## Whole-cell proteome of human Jurkat T cells (1 to 280 of 2803)

Jurkat cells are an immortalized human T-lymphocyte line derived from a leukaemia. They are widely used as a model of activated T cells and naturally express the Kv1.3 potassium channel. This lysate comes from untransduced cells, which served as the baseline for a proximity-labelling study of Kv1.3.

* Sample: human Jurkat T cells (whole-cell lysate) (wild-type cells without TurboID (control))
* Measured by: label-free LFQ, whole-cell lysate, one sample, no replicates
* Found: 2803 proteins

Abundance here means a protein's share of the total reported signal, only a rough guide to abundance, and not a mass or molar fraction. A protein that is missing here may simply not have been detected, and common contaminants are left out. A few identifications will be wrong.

* ACTG1 (Actin, cytoplasmic 2)	3.7%
* GAPDH (Glyceraldehyde-3-phosphate dehydrogenase)	3.2%
* TUBB (Tubulin beta chain)	2.5%
* HSP90AB1 (Heat shock protein HSP 90-beta)	2.4%
* TUBA1A/TUBA3E (Tubulin alpha-1A chain)	2%
* H2BC13/H2BC14/H2BC15/… (Histone H2B type 1-L)	1.6%
* HSPA8 (Heat shock cognate 71 kDa protein)	1.4%
* H2AZ2/H2AZ1 (Histone H2A.V)	1.3%
* LCP1 (Plastin-2)	1.1%
* PGK1 (Phosphoglycerate kinase 1)	1%
* EEF1A1/EEF1A1P5/EEF1A2 (Elongation factor 1-alpha 1)	0.98%
* PPIA (Peptidyl-prolyl cis-trans isomerase A)	0.96%
* PKM (Pyruvate kinase PKM)	0.94%
* ENO1 (Alpha-enolase)	0.9%
* MYH9 (Myosin-9)	0.81%
* PRDX1 (Peroxiredoxin-1)	0.76%
* HNRNPA2B1 (Heterogeneous nuclear ribonucleoproteins A2/B1)	0.76%
* LDHB (L-lactate dehydrogenase B chain)	0.74%
* PFN1 (Profilin-1)	0.68%
* HSP90AA1 (Heat shock protein HSP 90-alpha)	0.66%
* HNRNPK (Heterogeneous nuclear ribonucleoprotein K)	0.63%
* EEF2 (Elongation factor 2)	0.6%
* CFL1 (Cofilin-1)	0.59%
* ARHGDIB (Rho GDP-dissociation inhibitor 2)	0.55%
* LDHA (L-lactate dehydrogenase A chain)	0.51%
* ALDOA (Fructose-bisphosphate aldolase A)	0.51%
* TUBB4B (Tubulin beta-4B chain)	0.48%
* HMGB1/HMGB1P1 (High mobility group protein B1)	0.44%
* NCL (Nucleolin)	0.41%
* YWHAE (14-3-3 protein epsilon)	0.39%
* ADA (Adenosine deaminase)	0.38%
* NPM1 (Nucleophosmin)	0.36%
* TUBA1B (Tubulin alpha-1B chain)	0.36%
* HNRNPH1 (Heterogeneous nuclear ribonucleoprotein H)	0.36%
* CCT8 (T-complex protein 1 subunit theta)	0.35%
* SPTBN1 (Spectrin beta chain, non-erythrocytic 1)	0.34%
* CCT3 (T-complex protein 1 subunit gamma)	0.34%
* RPS27A/UBA52 (Ubiquitin-ribosomal protein eS31 fusion protein)	0.34%
* TMSB4X (Thymosin beta-4)	0.33%
* PGAM1 (Phosphoglycerate mutase 1)	0.33%
* CLTC (Clathrin heavy chain 1)	0.33%
* HSPD1 (60 kDa heat shock protein, mitochondrial)	0.33%
* MSN (Moesin)	0.32%
* CORO1A (Coronin-1A)	0.32%
* CCT5 (T-complex protein 1 subunit epsilon)	0.32%
* XRCC5 (X-ray repair cross-complementing protein 5)	0.31%
* XRCC6 (X-ray repair cross-complementing protein 6)	0.31%
* CALR (Calreticulin)	0.31%
* RAN (GTP-binding nuclear protein Ran)	0.31%
* ANXA6 (Annexin A6)	0.31%
* CCT2 (T-complex protein 1 subunit beta)	0.3%
* GSTP1 (Glutathione S-transferase P)	0.3%
* VCP (Transitional endoplasmic reticulum ATPase)	0.29%
* RPSA (Small ribosomal subunit protein uS2)	0.29%
* SPTAN1 (Spectrin alpha chain, non-erythrocytic 1)	0.28%
* HNRNPM (Heterogeneous nuclear ribonucleoprotein M)	0.28%
* HNRNPA1/HNRNPA1L2 (Heterogeneous nuclear ribonucleoprotein A1)	0.27%
* TKT (Transketolase)	0.27%
* FLNA (Filamin-A)	0.26%
* SET/SETSIP (Protein SET)	0.26%
* UBA1 (Ubiquitin-like modifier-activating enzyme 1)	0.26%
* WDR1 (WD repeat-containing protein 1)	0.26%
* PRKDC (DNA-dependent protein kinase catalytic subunit)	0.26%
* DDX17 (Probable ATP-dependent RNA helicase DDX17)	0.26%
* GDI2 (Rab GDP dissociation inhibitor beta)	0.26%
* EIF5A/EIF5AL1 (Eukaryotic translation initiation factor 5A-1)	0.25%
* TCP1 (T-complex protein 1 subunit alpha)	0.25%
* FLNB (Filamin-B)	0.23%
* PAICS (Bifunctional phosphoribosylaminoimidazole carboxylase/phosphoribosylaminoimidazole succinocarboxamide synthetase)	0.23%
* YWHAZ (14-3-3 protein zeta/delta)	0.23%
* DHX9 (ATP-dependent RNA helicase A)	0.23%
* HNRNPU (Heterogeneous nuclear ribonucleoprotein U)	0.23%
* EEF1G (Elongation factor 1-gamma)	0.22%
* RBBP4 (Histone-binding protein RBBP4)	0.22%
* HSPA4 (Heat shock 70 kDa protein 4)	0.22%
* RACK1 (Small ribosomal subunit protein RACK1)	0.22%
* HNRNPD (Heterogeneous nuclear ribonucleoprotein D0)	0.22%
* STMN1 (Stathmin)	0.22%
* DDX39B (Spliceosome RNA helicase DDX39B)	0.22%
* LMNB1 (Lamin-B1)	0.22%
* HMGB2 (High mobility group protein B2)	0.22%
* H1-5 (Histone H1.5)	0.21%
* STIP1 (Stress-induced-phosphoprotein 1)	0.21%
* NME2/NME2P1 (Nucleoside diphosphate kinase B)	0.21%
* TLN1 (Talin-1)	0.21%
* PA2G4 (Proliferation-associated protein 2G4)	0.21%
* CCT4 (T-complex protein 1 subunit delta)	0.21%
* HNRNPA3 (Heterogeneous nuclear ribonucleoprotein A3)	0.21%
* YWHAQ (14-3-3 protein theta)	0.21%
* ATP5F1B (ATP synthase F(1) complex subunit beta, mitochondrial)	0.2%
* PCBP1 (Poly(rC)-binding protein 1)	0.2%
* EIF4A1 (Eukaryotic initiation factor 4A-I)	0.2%
* RPS3 (Small ribosomal subunit protein uS3)	0.2%
* ATIC (Bifunctional purine biosynthesis protein ATIC)	0.2%
* HNRNPL (Heterogeneous nuclear ribonucleoprotein L)	0.2%
* HNRNPC (Heterogeneous nuclear ribonucleoproteins C1/C2)	0.2%
* H1-3 (Histone H1.3)	0.2%
* CCT7 (T-complex protein 1 subunit eta)	0.19%
* GPI (Glucose-6-phosphate isomerase)	0.19%
* SFPQ (Splicing factor, proline- and glutamine-rich)	0.19%
* VIM (Vimentin)	0.19%
* PTBP1 (Polypyrimidine tract-binding protein 1)	0.19%
* EEF1D (Elongation factor 1-delta)	0.19%
* PARP1 (Poly [ADP-ribose] polymerase 1)	0.19%
* MTHFD1 (C-1-tetrahydrofolate synthase, cytoplasmic)	0.18%
* MATR3 (Matrin-3)	0.18%
* RANBP1 (Ran-specific GTPase-activating protein)	0.18%
* PPA1 (Inorganic pyrophosphatase)	0.18%
* CCT6A (T-complex protein 1 subunit zeta)	0.18%
* YBX1 (Y-box-binding protein 1)	0.18%
* NASP (Nuclear autoantigenic sperm protein)	0.18%
* SF3B1 (Splicing factor 3B subunit 1)	0.17%
* KHSRP (Far upstream element-binding protein 2)	0.17%
* PCNA (Proliferating cell nuclear antigen)	0.16%
* RPL12 (Large ribosomal subunit protein uL11)	0.16%
* RPLP2 (Large ribosomal subunit protein P2)	0.16%
* RCC2 (Protein RCC2)	0.16%
* PGD (6-phosphogluconate dehydrogenase, decarboxylating)	0.16%
* RPL4 (Large ribosomal subunit protein uL4)	0.16%
* KPNB1 (Importin subunit beta-1)	0.15%
* PRPF8 (Pre-mRNA-processing-splicing factor 8)	0.15%
* FABP5 (Fatty acid-binding protein 5)	0.15%
* ILF3 (Interleukin enhancer-binding factor 3)	0.15%
* SNRNP200 (U5 small nuclear ribonucleoprotein 200 kDa helicase)	0.14%
* SF3B3 (Splicing factor 3B subunit 3)	0.14%
* SERBP1 (SERPINE1 mRNA-binding protein 1)	0.14%
* RPLP0 (Large ribosomal subunit protein uL10)	0.14%
* H2AC14/H2AC12/H2AJ/… (Histone H2A type 1-J)	0.14%
* DDX5 (Probable ATP-dependent RNA helicase DDX5)	0.14%
* TRIM28 (Transcription intermediary factor 1-beta)	0.14%
* DHX15 (ATP-dependent RNA helicase DHX15)	0.14%
* NUDC (Nuclear migration protein nudC)	0.14%
* PEBP1 (Phosphatidylethanolamine-binding protein 1)	0.14%
* ARHGDIA (Rho GDP-dissociation inhibitor 1)	0.13%
* DYNC1H1 (Cytoplasmic dynein 1 heavy chain 1)	0.13%
* PCBP2 (Poly(rC)-binding protein 2)	0.13%
* YWHAB (14-3-3 protein beta/alpha)	0.13%
* MYL6 (Myosin light polypeptide 6)	0.13%
* ANP32A (Acidic leucine-rich nuclear phosphoprotein 32 family member A)	0.13%
* CLIC1 (Chloride intracellular channel protein 1)	0.13%
* NAP1L1 (Nucleosome assembly protein 1-like 1)	0.13%
* SUPT16H (FACT complex subunit SPT16)	0.12%
* TPM3 (Tropomyosin alpha-3 chain)	0.12%
* CAP1 (Adenylyl cyclase-associated protein 1)	0.12%
* RPL3 (Large ribosomal subunit protein uL3)	0.12%
* IQGAP1 (Ras GTPase-activating-like protein IQGAP1)	0.12%
* PHGDH (D-3-phosphoglycerate dehydrogenase)	0.12%
* HSPH1 (Heat shock protein 105 kDa)	0.12%
* IMPDH2 (Inosine-5'-monophosphate dehydrogenase 2)	0.12%
* PNP (Purine nucleoside phosphorylase)	0.12%
* PSME1 (Proteasome activator complex subunit 1)	0.12%
* SND1 (Staphylococcal nuclease domain-containing protein 1)	0.12%
* H4C1 (Histone H4)	0.12%
* PARK7 (Parkinson disease protein 7)	0.12%
* RPL7 (Large ribosomal subunit protein uL30)	0.12%
* HSP90B1 (Endoplasmin)	0.11%
* RPS3A (Small ribosomal subunit protein eS1)	0.11%
* HNRNPF (Heterogeneous nuclear ribonucleoprotein F)	0.11%
* RPLP1 (Large ribosomal subunit protein P1)	0.11%
* ANXA1 (Annexin A1)	0.11%
* TOP2A (DNA topoisomerase 2-alpha)	0.11%
* FKBP4 (Peptidyl-prolyl cis-trans isomerase FKBP4)	0.11%
* NONO (Non-POU domain-containing octamer-binding protein)	0.11%
* PABPC1 (Polyadenylate-binding protein 1)	0.11%
* HNRNPR (Heterogeneous nuclear ribonucleoprotein R)	0.11%
* RPS4X (Small ribosomal subunit protein eS4, X isoform)	0.11%
* PSMA5 (Proteasome subunit alpha type-5)	0.11%
* DPYSL2 (Dihydropyrimidinase-related protein 2)	0.11%
* PCM1 (Pericentriolar material 1 protein)	0.11%
* CAPZA1 (F-actin-capping protein subunit alpha-1)	0.11%
* ACLY (ATP-citrate synthase)	0.11%
* PRPF19 (Pre-mRNA-processing factor 19)	0.11%
* MCM4 (DNA replication licensing factor MCM4)	0.11%
* RPL6 (Large ribosomal subunit protein eL6)	0.11%
* IPO5 (Importin-5)	0.11%
* RPL10A (Large ribosomal subunit protein uL1)	0.11%
* IFI16 (Gamma-interferon-inducible protein 16)	0.11%
* PSME2 (Proteasome activator complex subunit 2)	0.11%
* PFKP (ATP-dependent 6-phosphofructokinase, platelet type)	0.11%
* MCM6 (DNA replication licensing factor MCM6)	0.11%
* RPL5 (Large ribosomal subunit protein uL18)	0.1%
* ACTN4 (Alpha-actinin-4)	0.1%
* PTGES3 (Prostaglandin E synthase 3)	0.1%
* RPL7A (Large ribosomal subunit protein eL8)	0.1%
* MCM5 (DNA replication licensing factor MCM5)	0.1%
* ATP5F1A (ATP synthase F(1) complex subunit alpha, mitochondrial)	0.1%
* CAD (Multifunctional protein CAD)	0.1%
* AHCY (Adenosylhomocysteinase)	0.1%
* NUMA1 (Nuclear mitotic apparatus protein 1)	0.1%
* RPS12 (Small ribosomal subunit protein eS12)	0.099%
* PPP1CA (Serine/threonine-protein phosphatase PP1-alpha catalytic subunit)	0.099%
* DDB1 (DNA damage-binding protein 1)	0.098%
* MIF (Macrophage migration inhibitory factor)	0.098%
* MCM3 (DNA replication licensing factor MCM3)	0.097%
* CAND1 (Cullin-associated NEDD8-dissociated protein 1)	0.097%
* TARS1 (Threonine--tRNA ligase 1, cytoplasmic)	0.097%
* GART (Trifunctional purine biosynthetic protein adenosine-3)	0.097%
* FUS (RNA-binding protein FUS)	0.097%
* CCS (Copper chaperone for superoxide dismutase)	0.097%
* SF3B2 (Splicing factor 3B subunit 2)	0.097%
* SRSF1 (Serine/arginine-rich splicing factor 1)	0.096%
* U2AF2 (Splicing factor U2AF 65 kDa subunit)	0.096%
* MCM2 (DNA replication licensing factor MCM2)	0.096%
* KARS1 (Lysine--tRNA ligase)	0.096%
* CAPZB (F-actin-capping protein subunit beta)	0.094%
* CALM2 (EF-hand calcium-binding domain-containing protein 11)	0.094%
* MCM7 (DNA replication licensing factor MCM7)	0.093%
* TXN (Thioredoxin)	0.093%
* IARS1 (Isoleucine--tRNA ligase, cytoplasmic)	0.093%
* EEF1B2 (Elongation factor 1-beta)	0.092%
* SOD1 (Superoxide dismutase [Cu-Zn])	0.092%
* AARS1 (Alanine--tRNA ligase, cytoplasmic)	0.091%
* SSRP1 (FACT complex subunit SSRP1)	0.091%
* PSMA7 (Proteasome subunit alpha type-7)	0.091%
* PPP2R1A (Serine/threonine-protein phosphatase 2A 65 kDa regulatory subunit A alpha isoform)	0.091%
* EPRS1 (Bifunctional glutamate/proline--tRNA ligase)	0.09%
* RPS18 (Small ribosomal subunit protein uS13)	0.09%
* FKBP1A (Peptidyl-prolyl cis-trans isomerase FKBP1A)	0.09%
* APEX1 (DNA repair nuclease/redox regulator APEX1)	0.09%
* EFTUD2 (116 kDa U5 small nuclear ribonucleoprotein component)	0.09%
* DUT (Deoxyuridine 5'-triphosphate nucleotidohydrolase, mitochondrial)	0.09%
* PSMA1 (Proteasome subunit alpha type-1)	0.089%
* DDX1 (ATP-dependent RNA helicase DDX1)	0.089%
* RPS19 (Small ribosomal subunit protein eS19)	0.089%
* SF3A1 (Splicing factor 3A subunit 1)	0.089%
* EIF4A3 (Eukaryotic initiation factor 4A-III)	0.089%
* CSE1L (Exportin-2)	0.088%
* RPS16 (Small ribosomal subunit protein uS9)	0.088%
* DIAPH1 (Protein diaphanous homolog 1)	0.087%
* RTCB (RNA-splicing ligase RtcB homolog)	0.086%
* HINT1 (Adenosine 5'-monophosphoramidase HINT1)	0.085%
* SRSF7 (Serine/arginine-rich splicing factor 7)	0.085%
* FEN1 (Flap endonuclease 1)	0.085%
* USP14 (Ubiquitin carboxyl-terminal hydrolase 14)	0.085%
* ACOT7 (Cytosolic acyl coenzyme A thioester hydrolase)	0.085%
* SEPTIN6 (Septin-6)	0.084%
* ESD (S-formylglutathione hydrolase)	0.084%
* ELAVL1 (ELAV-like protein 1)	0.084%
* ACTR3 (Actin-related protein 3)	0.083%
* HNRNPAB (Heterogeneous nuclear ribonucleoprotein A/B)	0.083%
* HSPA5 (Endoplasmic reticulum chaperone BiP)	0.082%
* PSMA6 (Proteasome subunit alpha type-6)	0.082%
* DDX21 (Nucleolar RNA helicase 2)	0.082%
* CACYBP (Calcyclin-binding protein)	0.082%
* TALDO1 (Transaldolase)	0.082%
* EIF2S3/EIF2S3B (Eukaryotic translation initiation factor 2 subunit 3)	0.081%
* RPS14 (Small ribosomal subunit protein uS11)	0.081%
* MACF1 (Microtubule-actin cross-linking factor 1, isoforms 1/2/3/4/5)	0.081%
* SNRPD2 (Small nuclear ribonucleoprotein Sm D2)	0.081%
* RPS13 (Small ribosomal subunit protein uS15)	0.081%
* PDIA3 (Protein disulfide-isomerase A3)	0.08%
* PRDX2 (Peroxiredoxin-2)	0.079%
* MDH1 (Malate dehydrogenase, cytoplasmic)	0.079%
* CHD4 (Chromodomain-helicase-DNA-binding protein 4)	0.079%
* MDH2 (Malate dehydrogenase, mitochondrial)	0.079%
* HDGF (Hepatoma-derived growth factor)	0.078%
* EIF2S1 (Eukaryotic translation initiation factor 2 subunit 1)	0.078%
* SRRM2 (Serine/arginine repetitive matrix protein 2)	0.078%
* ZAP70 (Tyrosine-protein kinase ZAP-70)	0.077%
* FUBP1 (Far upstream element-binding protein 1)	0.077%
* EIF3A (Eukaryotic translation initiation factor 3 subunit A)	0.077%
* RPS8 (Small ribosomal subunit protein eS8)	0.077%
* GSTO1 (Glutathione S-transferase omega-1)	0.077%
* RPS11 (Small ribosomal subunit protein uS17)	0.077%
* RPL30 (Large ribosomal subunit protein eL30)	0.077%
* G3BP1 (Ras GTPase-activating protein-binding protein 1)	0.076%
* PPP2CA (Serine/threonine-protein phosphatase 2A catalytic subunit alpha isoform)	0.076%
* DBN1 (Drebrin)	0.075%
* PAK2 (Serine/threonine-protein kinase PAK 2)	0.075%
* RPL22 (Large ribosomal subunit protein eL22)	0.075%
* VAT1 (Synaptic vesicle membrane protein VAT-1 homolog)	0.075%
* AHSA1 (Activator of 90 kDa heat shock protein ATPase homolog 1)	0.074%
* CTPS1 (CTP synthase 1)	0.074%
* ARF1/ARF3 (ADP-ribosylation factor 1)	0.074%
* KHDRBS1 (KH domain-containing, RNA-binding, signal transduction-associated protein 1)	0.073%
* ST13/ST13P5 (Hsc70-interacting protein)	0.073%
* SRPK1 (SRSF protein kinase 1)	0.073%
* MYH10 (Myosin-10)	0.072%
* RUVBL1 (RuvB-like 1)	0.072%
* FERMT3 (Fermitin family homolog 3)	0.072%

Actin, tubulins, GAPDH and other glycolytic enzymes, HSP90 and histones lead the list, as expected for a proliferating cell line. Leukocyte-specific proteins also rank high, including plastin-2 (LCP1), Rho GDI 2 (ARHGDIB), coronin-1A and adenosine deaminase, which is abundant in lymphoid cells. Values are each protein's percentage share of the total measured signal, not absolute amounts, and come from a single lysate.